**tnnc1b – Slow-specific troponin C, Danio rerio [Q6IQ64]**

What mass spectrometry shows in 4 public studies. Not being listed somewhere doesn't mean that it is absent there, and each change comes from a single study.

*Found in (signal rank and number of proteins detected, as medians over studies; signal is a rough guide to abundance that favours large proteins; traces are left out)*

- atrium: #61 of 5300 (1 study)
- heart atrium: #53 of 830 (1 study)
- larval trunk: #240 of 5700 (1 study)
- heart: #440 of 1200 (1 study)
- ventricle: #1100 of 5000 (1 study)